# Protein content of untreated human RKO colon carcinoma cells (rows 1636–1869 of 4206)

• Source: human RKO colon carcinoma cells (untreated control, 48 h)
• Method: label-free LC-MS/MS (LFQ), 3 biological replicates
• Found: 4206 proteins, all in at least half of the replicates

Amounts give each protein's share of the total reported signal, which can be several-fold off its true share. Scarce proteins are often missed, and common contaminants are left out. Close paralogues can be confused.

| rank | gene | amount (ppm) |
| --- | --- | --- |
| 1636 | AHCTF1 | 63 |
| 1637 | PWP1 | 63 |
| 1638 | PLCB3 | 63 |
| 1639 | FLOT1 | 62 |
| 1640 | LBR | 62 |
| 1641 | ACSL4 | 62 |
| 1642 | ROCK2 | 62 |
| 1643 | PLOD1 | 62 |
| 1644 | IKBIP | 62 |
| 1645 | TFAM | 62 |
| 1646 | TMEM109 | 62 |
| 1647 | SEC61B | 62 |
| 1648 | CLIP2 | 62 |
| 1649 | PMM2 | 62 |
| 1650 | ARHGEF1 | 62 |
| 1651 | ELOVL1 | 61 |
| 1652 | TBRG4 | 61 |
| 1653 | UTP18 | 61 |
| 1654 | MDN1 | 61 |
| 1655 | LGALS3 | 61 |
| 1656 | LRPAP1 | 61 |
| 1657 | NELFA | 61 |
| 1658 | MRPL39 | 61 |
| 1659 | ZNF638 | 61 |
| 1660 | DHRS7 | 60 |
| 1661 | PIR | 60 |
| 1662 | OSBPL8 | 60 |
| 1663 | PRP4K | 60 |
| 1664 | FASTKD2 | 60 |
| 1665 | NUP210 | 60 |
| 1666 | RPF2 | 60 |
| 1667 | POLD1 | 60 |
| 1668 | CBR3 | 59 |
| 1669 | KIF23 | 59 |
| 1670 | SDF4 | 59 |
| 1671 | NUP54 | 59 |
| 1672 | GNPNAT1 | 59 |
| 1673 | PHF5A | 59 |
| 1674 | SYMPK | 59 |
| 1675 | CAMK2D | 59 |
| 1676 | DPYSL3 | 59 |
| 1677 | DCP1A | 59 |
| 1678 | CIZ1 | 59 |
| 1679 | PELP1 | 59 |
| 1680 | COPS7A | 59 |
| 1681 | PLCG1 | 59 |
| 1682 | HSD17B12 | 59 |
| 1683 | MIX23 | 59 |
| 1684 | PUDP | 59 |
| 1685 | ARF5 | 59 |
| 1686 | AKR7A2 | 58 |
| 1687 | CBX5 | 58 |
| 1688 | LUC7L | 58 |
| 1689 | FNTA | 58 |
| 1690 | IRGQ | 58 |
| 1691 | PLOD3 | 58 |
| 1692 | HNRNPH2 | 58 |
| 1693 | SUPT5H | 58 |
| 1694 | SUCLG1 | 58 |
| 1695 | SEC23A | 58 |
| 1696 | ARMC1 | 58 |
| 1697 | LSM3 | 58 |
| 1698 | NUP58 | 58 |
| 1699 | BPNT1 | 58 |
| 1700 | ILVBL | 58 |
| 1701 | AFG2B | 57 |
| 1702 | MRPL1 | 57 |
| 1703 | DNAJC3 | 57 |
| 1704 | SF3B6 | 57 |
| 1705 | CUL3 | 57 |
| 1706 | PTCD1 | 57 |
| 1707 | CASP8 | 57 |
| 1708 | DR1 | 57 |
| 1709 | CDCA2 | 57 |
| 1710 | PAFAH1B2 | 57 |
| 1711 | NRBP1 | 57 |
| 1712 | SH3GLB2 | 57 |
| 1713 | PDLIM5 | 57 |
| 1714 | PGLS | 57 |
| 1715 | CSK | 57 |
| 1716 | TRIM33 | 57 |
| 1717 | ABI1 | 57 |
| 1718 | CLNS1A | 57 |
| 1719 | ESF1 | 57 |
| 1720 | SETD3 | 56 |
| 1721 | PEX19 | 56 |
| 1722 | ATG3 | 56 |
| 1723 | PRRC2A | 56 |
| 1724 | WDHD1 | 56 |
| 1725 | UQCRQ | 56 |
| 1726 | RHOG | 56 |
| 1727 | TJP2 | 56 |
| 1728 | SNX5 | 56 |
| 1729 | EIF2B2 | 56 |
| 1730 | PDCD2L | 56 |
| 1731 | UCK2 | 56 |
| 1732 | EXOSC5 | 56 |
| 1733 | LARP4B | 56 |
| 1734 | UTP15 | 56 |
| 1735 | EPS15L1 | 56 |
| 1736 | PAXX | 56 |
| 1737 | ATP1B1 | 56 |
| 1738 | LIG1 | 56 |
| 1739 | PLRG1 | 56 |
| 1740 | GFUS | 56 |
| 1741 | PPP4R2 | 56 |
| 1742 | PDCD6 | 55 |
| 1743 | XPC | 55 |
| 1744 | GCLM | 55 |
| 1745 | UTP20 | 55 |
| 1746 | NT5DC1 | 55 |
| 1747 | SLC25A13 | 55 |
| 1748 | GNL2 | 55 |
| 1749 | CCDC12 | 55 |
| 1750 | CDK6 | 55 |
| 1751 | MAPK14 | 55 |
| 1752 | PRKAR1A | 55 |
| 1753 | RBX1 | 55 |
| 1754 | FAM83H | 55 |
| 1755 | DCTN3 | 55 |
| 1756 | IMP3 | 55 |
| 1757 | AHCYL1 | 54 |
| 1758 | ABHD11 | 54 |
| 1759 | UTP3 | 54 |
| 1760 | TRMT6 | 54 |
| 1761 | TRIR | 54 |
| 1762 | DDX52 | 54 |
| 1763 | GIGYF2 | 54 |
| 1764 | IGBP1 | 54 |
| 1765 | NOP10 | 54 |
| 1766 | GNG12 | 54 |
| 1767 | RAB3B | 54 |
| 1768 | HEBP1 | 54 |
| 1769 | HEXB | 54 |
| 1770 | TECR | 53 |
| 1771 | RAE1 | 53 |
| 1772 | GAR1 | 53 |
| 1773 | UFL1 | 53 |
| 1774 | PALS2 | 53 |
| 1775 | RPRD2 | 53 |
| 1776 | TMEM33 | 53 |
| 1777 | RHEB | 53 |
| 1778 | SDHB | 53 |
| 1779 | BRAT1 | 53 |
| 1780 | DHX38 | 53 |
| 1781 | PIP4K2C | 53 |
| 1782 | NQO2 | 53 |
| 1783 | DYNC1LI2 | 53 |
| 1784 | GOLGA3 | 53 |
| 1785 | TBL2 | 53 |
| 1786 | PRPSAP1 | 53 |
| 1787 | EPN1 | 53 |
| 1788 | FAM98A | 53 |
| 1789 | NCAPG2 | 53 |
| 1790 | BRIX1 | 53 |
| 1791 | CDK11B | 53 |
| 1792 | NFATC2IP | 52 |
| 1793 | DAP3 | 52 |
| 1794 | RAB21 | 52 |
| 1795 | POLA2 | 52 |
| 1796 | RNMT | 52 |
| 1797 | CISD2 | 52 |
| 1798 | CCNB1 | 52 |
| 1799 | ZC3H14 | 52 |
| 1800 | CKS2 | 52 |
| 1801 | SYNE2 | 52 |
| 1802 | AARSD1 | 52 |
| 1803 | RBM10 | 52 |
| 1804 | MYO18A | 52 |
| 1805 | SPAG9 | 52 |
| 1806 | NDUFV2 | 52 |
| 1807 | VPS28 | 52 |
| 1808 | GGCT | 52 |
| 1809 | GON7 | 52 |
| 1810 | THEM6 | 52 |
| 1811 | OXR1 | 52 |
| 1812 | CRTAP | 52 |
| 1813 | DUSP3 | 52 |
| 1814 | NFKB2 | 51 |
| 1815 | DARS2 | 51 |
| 1816 | PTER | 51 |
| 1817 | POFUT1 | 51 |
| 1818 | PABPN1 | 51 |
| 1819 | OTUD6B | 51 |
| 1820 | ISY1 | 51 |
| 1821 | PCK2 | 51 |
| 1822 | IST1 | 51 |
| 1823 | FKBP15 | 51 |
| 1824 | TRIP12 | 51 |
| 1825 | ALDH16A1 | 51 |
| 1826 | ZRANB2 | 51 |
| 1827 | MYDGF | 51 |
| 1828 | DLG1 | 51 |
| 1829 | NGDN | 51 |
| 1830 | DDRGK1 | 50 |
| 1831 | GPHN | 50 |
| 1832 | PPP1CC | 50 |
| 1833 | SH3GLB1 | 50 |
| 1834 | IPO11 | 50 |
| 1835 | LARP4 | 50 |
| 1836 | OCIAD2 | 50 |
| 1837 | NOP14 | 50 |
| 1838 | CHD1 | 49 |
| 1839 | DDX54 | 49 |
| 1840 | BAG5 | 49 |
| 1841 | SERPINB1 | 49 |
| 1842 | PON2 | 49 |
| 1843 | NENF | 49 |
| 1844 | GNL1 | 49 |
| 1845 | CD99 | 49 |
| 1846 | PPIL4 | 49 |
| 1847 | LSM6 | 49 |
| 1848 | AK3 | 49 |
| 1849 | BOP1 | 49 |
| 1850 | PPP2R5D | 49 |
| 1851 | MBD3 | 49 |
| 1852 | PPP1CB | 49 |
| 1853 | CD59 | 49 |
| 1854 | NDUFAF4 | 49 |
| 1855 | MAP1LC3B/MAP1LC3B2 | 49 |
| 1856 | SMARCC2 | 49 |
| 1857 | DYNLT1 | 49 |
| 1858 | CPSF7 | 49 |
| 1859 | NUDCD3 | 49 |
| 1860 | IPO7 | 49 |
| 1861 | DHX36 | 49 |
| 1862 | BICD2 | 49 |
| 1863 | DCUN1D5 | 48 |
| 1864 | SUPV3L1 | 48 |
| 1865 | SWAP70 | 48 |
| 1866 | LAS1L | 48 |
| 1867 | TP53I3 | 48 |
| 1868 | NAPRT | 48 |
| 1869 | ARFIP1 | 48 |